**Temporal cortex proteome in human semantic dementia (FTLD-TDP type C) versus non-demented controls [1-170 of 681]**

Semantic dementia is a largely sporadic form of frontotemporal dementia in which word comprehension and semantic memory are lost. Its pathology is frontotemporal lobar degeneration with TDP-43 type C inclusions, and the temporal cortex suffers severe neuronal loss by end stage. Grey matter from the temporal gyri of patients and of age- and sex-matched non-demented donors was laser-microdissected post mortem and compared by label-free data-independent mass spectrometry.

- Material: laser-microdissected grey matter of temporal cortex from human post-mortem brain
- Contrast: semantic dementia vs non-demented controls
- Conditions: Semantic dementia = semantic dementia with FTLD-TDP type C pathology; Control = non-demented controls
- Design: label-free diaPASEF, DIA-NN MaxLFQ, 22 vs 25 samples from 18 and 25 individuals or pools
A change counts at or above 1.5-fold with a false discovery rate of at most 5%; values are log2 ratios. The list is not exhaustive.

Of 4370 proteins tested, 492 were higher and 189 lower in “Semantic dementia” than in “Control”.

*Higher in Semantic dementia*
{"symbol": "CAPS", "log2 fold change": "+2.9", "consistent replicates": "17/19", "q": 0.0002}
{"symbol": "TNC", "log2 fold change": "+2.9", "consistent replicates": "19/21", "q": "8e-07"}
{"symbol": "GFAP", "log2 fold change": "+2.5", "consistent replicates": "21/22", "q": "1e-06"}
{"symbol": "CD44", "log2 fold change": "+2.5", "consistent replicates": "20/22", "q": "5e-05"}
{"symbol": "IGSF1", "log2 fold change": "+2.4", "consistent replicates": "20/22", "q": "5e-07"}
{"symbol": "SLC14A1", "log2 fold change": "+2.4", "consistent replicates": "22/22", "q": "7e-07"}
{"symbol": "ENTPD2", "log2 fold change": "+2.3", "consistent replicates": "20/22", "q": "1e-06"}
{"symbol": "ICAM1", "log2 fold change": "+2.3", "consistent replicates": "21/22", "q": "6e-07"}
{"symbol": "PHYHD1", "log2 fold change": "+2.0", "consistent replicates": "20/22", "q": "2e-06"}
{"symbol": "PRDX6", "log2 fold change": "+1.9", "consistent replicates": "20/22", "q": 0.0002}
{"symbol": "BBOX1", "log2 fold change": "+1.9", "consistent replicates": "22/22", "q": "8e-07"}
{"symbol": "PNP", "log2 fold change": "+1.9", "consistent replicates": "21/22", "q": "3e-05"}
{"symbol": "H1-4/H1-3/H1-2", "log2 fold change": "+1.8", "consistent replicates": "21/22", "q": "3e-05"}
{"symbol": "PI16", "log2 fold change": "+1.8", "consistent replicates": "15/16", "q": 0.01}
{"symbol": "CAPG", "log2 fold change": "+1.8", "consistent replicates": "19/22", "q": 0.0001}
{"symbol": "ANXA1", "log2 fold change": "+1.8", "consistent replicates": "21/22", "q": "4e-06"}
{"symbol": "PLSCR4", "log2 fold change": "+1.7", "consistent replicates": "20/22", "q": "5e-07"}
{"symbol": "ALDH1A1", "log2 fold change": "+1.7", "consistent replicates": "20/22", "q": "7e-05"}
{"symbol": "C4A/C4B", "log2 fold change": "+1.7", "consistent replicates": "21/22", "q": "8e-07"}
{"symbol": "MLC1", "log2 fold change": "+1.6", "consistent replicates": "22/22", "q": "1e-06"}
{"symbol": "PBXIP1", "log2 fold change": "+1.6", "consistent replicates": "21/22", "q": "4e-08"}
{"symbol": "PLCD1", "log2 fold change": "+1.5", "consistent replicates": "22/22", "q": "1e-07"}
{"symbol": "BDH2", "log2 fold change": "+1.5", "consistent replicates": "19/21", "q": 0.009}
{"symbol": "CSRP1", "log2 fold change": "+1.5", "consistent replicates": "21/22", "q": "8e-07"}
{"symbol": "HSD17B10", "log2 fold change": "+1.5", "consistent replicates": "18/22", "q": 0.002}
{"symbol": "MSN", "log2 fold change": "+1.5", "consistent replicates": "21/22", "q": "5e-06"}
{"symbol": "SELENBP1", "log2 fold change": "+1.5", "consistent replicates": "20/22", "q": "4e-06"}
{"symbol": "AKR7A2", "log2 fold change": "+1.5", "consistent replicates": "20/22", "q": "7e-05"}
{"symbol": "PLCD3", "log2 fold change": "+1.5", "consistent replicates": "22/22", "q": "2e-08"}
{"symbol": "ENO1", "log2 fold change": "+1.5", "consistent replicates": "17/22", "q": 0.003}
{"symbol": "GNG12", "log2 fold change": "+1.4", "consistent replicates": "19/22", "q": 0.0003}
{"symbol": "ITPKB", "log2 fold change": "+1.4", "consistent replicates": "20/22", "q": "6e-07"}
{"symbol": "CZIB", "log2 fold change": "+1.4", "consistent replicates": "17/21", "q": 0.005}
{"symbol": "ABHD14B", "log2 fold change": "+1.4", "consistent replicates": "19/22", "q": "3e-05"}
{"symbol": "SEPTIN10", "log2 fold change": "+1.4", "consistent replicates": "21/22", "q": "7e-06"}
{"symbol": "SDSL", "log2 fold change": "+1.4", "consistent replicates": "21/22", "q": "4e-05"}
{"symbol": "HLA-DRA", "log2 fold change": "+1.4", "consistent replicates": "20/22", "q": 0.003}
{"symbol": "ITGA7", "log2 fold change": "+1.4", "consistent replicates": "21/22", "q": "3e-06"}
{"symbol": "AQP1", "log2 fold change": "+1.4", "consistent replicates": "20/22", "q": 0.02}
{"symbol": "SYNM", "log2 fold change": "+1.4", "consistent replicates": "18/22", "q": "3e-05"}
{"symbol": "EZR", "log2 fold change": "+1.4", "consistent replicates": "21/22", "q": "6e-06"}
{"symbol": "H1-0", "log2 fold change": "+1.4", "consistent replicates": "18/22", "q": 0.002}
{"symbol": "RASA4B/RASA4", "log2 fold change": "+1.4", "consistent replicates": "20/20", "q": "2e-05"}
{"symbol": "TPPP3", "log2 fold change": "+1.3", "consistent replicates": "20/22", "q": 0.0006}
{"symbol": "GATM", "log2 fold change": "+1.3", "consistent replicates": "19/22", "q": 0.0001}
{"symbol": "LHPP", "log2 fold change": "+1.3", "consistent replicates": "20/22", "q": "9e-05"}
{"symbol": "CLIC1", "log2 fold change": "+1.3", "consistent replicates": "19/22", "q": "1e-05"}
{"symbol": "CROCC", "log2 fold change": "+1.3", "consistent replicates": "19/21", "q": "6e-06"}
{"symbol": "ITGB4", "log2 fold change": "+1.3", "consistent replicates": "22/22", "q": "8e-07"}
{"symbol": "MX1", "log2 fold change": "+1.3", "consistent replicates": "18/22", "q": 0.0006}
{"symbol": "PPIB", "log2 fold change": "+1.3", "consistent replicates": "18/22", "q": 0.005}
{"symbol": "SNTB1", "log2 fold change": "+1.3", "consistent replicates": "20/22", "q": "6e-07"}
{"symbol": "PTGR2", "log2 fold change": "+1.3", "consistent replicates": "20/22", "q": "3e-05"}
{"symbol": "GSTM2", "log2 fold change": "+1.3", "consistent replicates": "22/22", "q": "3e-06"}
{"symbol": "OPLAH", "log2 fold change": "+1.3", "consistent replicates": "21/22", "q": "7e-05"}
{"symbol": "PADI2", "log2 fold change": "+1.3", "consistent replicates": "21/22", "q": "9e-05"}
{"symbol": "NADK2", "log2 fold change": "+1.3", "consistent replicates": "20/22", "q": 0.003}
{"symbol": "HEPACAM", "log2 fold change": "+1.3", "consistent replicates": "20/22", "q": "5e-06"}
{"symbol": "GJA1", "log2 fold change": "+1.3", "consistent replicates": "19/22", "q": "1e-05"}
{"symbol": "CA1", "log2 fold change": "+1.3", "consistent replicates": "20/22", "q": 0.007}
{"symbol": "PHGDH", "log2 fold change": "+1.3", "consistent replicates": "22/22", "q": "4e-08"}
{"symbol": "AKR1B1", "log2 fold change": "+1.3", "consistent replicates": "19/22", "q": 0.002}
{"symbol": "TJP2", "log2 fold change": "+1.3", "consistent replicates": "21/22", "q": "1e-05"}
{"symbol": "PARVA", "log2 fold change": "+1.3", "consistent replicates": "22/22", "q": "4e-08"}
{"symbol": "AQP4", "log2 fold change": "+1.3", "consistent replicates": "21/22", "q": "5e-06"}
{"symbol": "PLEC", "log2 fold change": "+1.3", "consistent replicates": "21/22", "q": "3e-06"}
{"symbol": "CHDH", "log2 fold change": "+1.2", "consistent replicates": "22/22", "q": "1e-06"}
{"symbol": "ADCYAP1R1", "log2 fold change": "+1.2", "consistent replicates": "20/21", "q": "2e-05"}
{"symbol": "FGF2", "log2 fold change": "+1.2", "consistent replicates": "18/18", "q": 0.0004}
{"symbol": "LAMA1", "log2 fold change": "+1.2", "consistent replicates": "19/19", "q": 0.008}
{"symbol": "AKR7A3", "log2 fold change": "+1.2", "consistent replicates": "20/20", "q": 0.0004}
{"symbol": "ARHGDIB", "log2 fold change": "+1.2", "consistent replicates": "18/18", "q": 0.01}
{"symbol": "CRYL1", "log2 fold change": "+1.2", "consistent replicates": "22/22", "q": "6e-07"}
{"symbol": "AKR1C3", "log2 fold change": "+1.2", "consistent replicates": "22/22", "q": "9e-07"}
{"symbol": "CBR1", "log2 fold change": "+1.2", "consistent replicates": "20/22", "q": 0.003}
{"symbol": "CAT", "log2 fold change": "+1.2", "consistent replicates": "20/22", "q": 0.001}
{"symbol": "VAT1", "log2 fold change": "+1.2", "consistent replicates": "20/22", "q": 0.0004}
{"symbol": "FHL1", "log2 fold change": "+1.2", "consistent replicates": "20/22", "q": "1e-05"}
{"symbol": "ANO6", "log2 fold change": "+1.2", "consistent replicates": "20/22", "q": "1e-05"}
{"symbol": "PSAT1", "log2 fold change": "+1.2", "consistent replicates": "22/22", "q": "6e-07"}
{"symbol": "ACSS1", "log2 fold change": "+1.2", "consistent replicates": "22/22", "q": "3e-07"}
{"symbol": "PECAM1", "log2 fold change": "+1.2", "consistent replicates": "20/22", "q": "9e-06"}
{"symbol": "EGFR", "log2 fold change": "+1.2", "consistent replicates": "22/22", "q": "2e-07"}
{"symbol": "ALDH9A1", "log2 fold change": "+1.2", "consistent replicates": "19/22", "q": 0.0007}
{"symbol": "HLA-B", "log2 fold change": "+1.2", "consistent replicates": "19/22", "q": 0.001}

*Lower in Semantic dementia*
{"gene": "NPTX2", "log2 fold change": -2.3, "consistent replicates": "7/7", "q": "4e-05"}
{"gene": "VGF", "log2 fold change": -1.5, "consistent replicates": "21/22", "q": "3e-06"}
{"gene": "SYNPO", "log2 fold change": -1.5, "consistent replicates": "21/22", "q": "6e-07"}
{"gene": "C1QL3", "log2 fold change": -1.4, "consistent replicates": "17/18", "q": "7e-06"}
{"gene": "TBXAS1", "log2 fold change": -1.4, "consistent replicates": "14/15", "q": 0.03}
{"gene": "PTK2B", "log2 fold change": -1.3, "consistent replicates": "21/22", "q": "5e-05"}
{"gene": "CACNG8", "log2 fold change": -1.3, "consistent replicates": "19/21", "q": "2e-06"}
{"gene": "OLFM1", "log2 fold change": -1.2, "consistent replicates": "22/22", "q": "4e-09"}
{"gene": "NECAB2", "log2 fold change": -1.2, "consistent replicates": "21/22", "q": "6e-07"}
{"gene": "SHISA7", "log2 fold change": -1.2, "consistent replicates": "22/22", "q": "3e-06"}
{"gene": "SLC30A3", "log2 fold change": -1.1, "consistent replicates": "22/22", "q": "4e-07"}
{"gene": "STMN3", "log2 fold change": -1.1, "consistent replicates": "21/22", "q": 0.0002}
{"gene": "ITPKA", "log2 fold change": -1.1, "consistent replicates": "21/22", "q": 0.0003}
{"gene": "NWD2", "log2 fold change": -1.1, "consistent replicates": "20/21", "q": "1e-05"}
{"gene": "TRIM36", "log2 fold change": -1.1, "consistent replicates": "20/22", "q": "6e-06"}
{"gene": "GNAL", "log2 fold change": -1.1, "consistent replicates": "18/20", "q": 0.0001}
{"gene": "MAST3", "log2 fold change": -1.1, "consistent replicates": "22/22", "q": "3e-07"}
{"gene": "ICAM5", "log2 fold change": -1.1, "consistent replicates": "21/22", "q": "7e-07"}
{"gene": "RTN4RL2", "log2 fold change": -1.0, "consistent replicates": "21/22", "q": "7e-06"}
{"gene": "SNRPA1", "log2 fold change": -1.0, "consistent replicates": "12/13", "q": 0.01}
{"gene": "TFRC", "log2 fold change": -1.0, "consistent replicates": "21/22", "q": "4e-06"}
{"gene": "LINGO1", "log2 fold change": -1.0, "consistent replicates": "22/22", "q": "4e-08"}
{"gene": "ACTN2", "log2 fold change": -1.0, "consistent replicates": "22/22", "q": "4e-06"}
{"gene": "C2CD4C", "log2 fold change": -1.0, "consistent replicates": "20/22", "q": "4e-06"}
{"gene": "PLP1", "log2 fold change": -1.0, "consistent replicates": "18/22", "q": 0.03}
{"gene": "NECAB1", "log2 fold change": -1.0, "consistent replicates": "19/22", "q": "5e-06"}
{"gene": "SHANK3", "log2 fold change": -1.0, "consistent replicates": "22/22", "q": "5e-06"}
{"gene": "MAG", "log2 fold change": -1.0, "consistent replicates": "19/22", "q": 0.04}
{"gene": "FAM81A", "log2 fold change": -1.0, "consistent replicates": "21/22", "q": "1e-06"}
{"gene": "DPP6", "log2 fold change": -1.0, "consistent replicates": "22/22", "q": "4e-08"}
{"gene": "GFRA2", "log2 fold change": -0.9, "consistent replicates": "18/20", "q": 0.0001}
{"gene": "LGI3", "log2 fold change": -0.9, "consistent replicates": "19/22", "q": 0.005}
{"gene": "TP53I11", "log2 fold change": -0.9, "consistent replicates": "21/22", "q": 0.0001}
{"gene": "DLGAP3", "log2 fold change": -0.9, "consistent replicates": "21/22", "q": 0.0003}
{"gene": "PRKCG", "log2 fold change": -0.9, "consistent replicates": "19/22", "q": 0.004}
{"gene": "OLFM3", "log2 fold change": -0.9, "consistent replicates": "22/22", "q": "6e-07"}
{"gene": "NECTIN1", "log2 fold change": -0.9, "consistent replicates": "22/22", "q": "6e-07"}
{"gene": "NGEF", "log2 fold change": -0.9, "consistent replicates": "20/22", "q": 0.0003}
{"gene": "YJEFN3", "log2 fold change": -0.9, "consistent replicates": "21/22", "q": 0.0006}
{"gene": "ADAM23", "log2 fold change": -0.9, "consistent replicates": "21/22", "q": "2e-05"}
{"gene": "GRIA3", "log2 fold change": -0.9, "consistent replicates": "21/22", "q": "3e-06"}
{"gene": "AKAP5", "log2 fold change": -0.9, "consistent replicates": "21/22", "q": 0.0003}
{"gene": "GAP43", "log2 fold change": -0.9, "consistent replicates": "22/22", "q": "9e-06"}
{"gene": "NRN1", "log2 fold change": -0.9, "consistent replicates": "13/15", "q": 0.0003}
{"gene": "KCNA1", "log2 fold change": -0.9, "consistent replicates": "18/21", "q": 0.0009}
{"gene": "WASF1", "log2 fold change": -0.9, "consistent replicates": "21/22", "q": "4e-06"}
{"gene": "CRACDL", "log2 fold change": -0.9, "consistent replicates": "21/22", "q": "9e-07"}
{"gene": "MLF2", "log2 fold change": -0.9, "consistent replicates": "21/22", "q": 0.0004}
{"gene": "PRRT2", "log2 fold change": -0.9, "consistent replicates": "21/22", "q": "4e-06"}
{"gene": "MAP7D2", "log2 fold change": -0.9, "consistent replicates": "7/8", "q": 0.02}
{"gene": "THY1", "log2 fold change": -0.9, "consistent replicates": "20/22", "q": "8e-05"}
{"gene": "NPTXR", "log2 fold change": -0.8, "consistent replicates": "21/22", "q": "3e-05"}
{"gene": "PCDH19", "log2 fold change": -0.8, "consistent replicates": "20/22", "q": "5e-05"}
{"gene": "KIAA1549L", "log2 fold change": -0.8, "consistent replicates": "22/22", "q": "6e-07"}
{"gene": "ACTN1", "log2 fold change": -0.8, "consistent replicates": "21/22", "q": "6e-05"}
{"gene": "CISD1", "log2 fold change": -0.8, "consistent replicates": "20/22", "q": "9e-05"}
{"gene": "PHACTR1", "log2 fold change": -0.8, "consistent replicates": "22/22", "q": "2e-05"}
{"gene": "DGKB", "log2 fold change": -0.8, "consistent replicates": "22/22", "q": 0.0005}
{"gene": "RASGRF2", "log2 fold change": -0.8, "consistent replicates": "21/22", "q": 0.0002}
{"gene": "CAMKK1", "log2 fold change": -0.8, "consistent replicates": "19/22", "q": 0.0004}
{"gene": "NEFM", "log2 fold change": -0.8, "consistent replicates": "17/22", "q": 0.01}
{"gene": "GRIA2", "log2 fold change": -0.8, "consistent replicates": "22/22", "q": "3e-06"}
{"gene": "RAPH1", "log2 fold change": -0.8, "consistent replicates": "15/16", "q": 0.0004}
{"gene": "LRRTM4", "log2 fold change": -0.8, "consistent replicates": "18/20", "q": 0.005}
{"gene": "HPCAL1", "log2 fold change": -0.8, "consistent replicates": "21/22", "q": 0.0005}
{"gene": "PRRT3", "log2 fold change": -0.8, "consistent replicates": "20/22", "q": 0.0001}
{"gene": "SVIP", "log2 fold change": -0.8, "consistent replicates": "19/22", "q": 0.003}
{"gene": "RAB15", "log2 fold change": -0.8, "consistent replicates": "22/22", "q": "9e-06"}
{"gene": "ART3", "log2 fold change": -0.8, "consistent replicates": "12/14", "q": 0.02}
{"gene": "SLC4A10", "log2 fold change": -0.8, "consistent replicates": "20/22", "q": 0.004}
{"gene": "TUBA8", "log2 fold change": -0.8, "consistent replicates": "18/22", "q": 0.0002}
{"gene": "SYT12", "log2 fold change": -0.8, "consistent replicates": "22/22", "q": "2e-06"}
{"gene": "LINGO2", "log2 fold change": -0.8, "consistent replicates": "18/18", "q": "3e-05"}
{"gene": "PTPN5", "log2 fold change": -0.8, "consistent replicates": "22/22", "q": "8e-06"}
{"gene": "ITPR1", "log2 fold change": -0.8, "consistent replicates": "19/22", "q": 0.002}
{"gene": "ICA1", "log2 fold change": -0.8, "consistent replicates": "20/22", "q": "1e-05"}
{"gene": "FAM171A2", "log2 fold change": -0.8, "consistent replicates": "20/22", "q": "9e-06"}
{"gene": "IGSF9B", "log2 fold change": -0.8, "consistent replicates": "18/22", "q": 0.0009}
{"gene": "VSNL1", "log2 fold change": -0.8, "consistent replicates": "21/22", "q": "6e-06"}
{"gene": "LAMP5", "log2 fold change": -0.8, "consistent replicates": "19/22", "q": 0.005}
{"gene": "BAIAP2", "log2 fold change": -0.8, "consistent replicates": "22/22", "q": "6e-07"}
{"gene": "CAMK4", "log2 fold change": -0.7, "consistent replicates": "22/22", "q": 0.0003}
{"gene": "PAK1", "log2 fold change": -0.7, "consistent replicates": "21/22", "q": "1e-05"}
{"gene": "HOMER1", "log2 fold change": -0.7, "consistent replicates": "19/22", "q": "3e-06"}
{"gene": "CA4", "log2 fold change": -0.7, "consistent replicates": "22/22", "q": 0.0001}

Markers of reactive astrocytes rise strongly in semantic dementia, including GFAP, CD44, tenascin-C, MLC1, the urea transporter SLC14A1 and ALDH1A1. Activity-dependent neuronal and synaptic proteins such as NPTX2, VGF, synaptopodin and SHANK3 fall, as do the myelin proteins PLP1 and MAG. Because equal amounts of protein were compared from heavily atrophied tissue, much of this pattern likely reflects loss of neurons and a greater share of glia, not only changes within cells. The 22 patient samples come from 18 individuals, so some patients contribute more than one sample.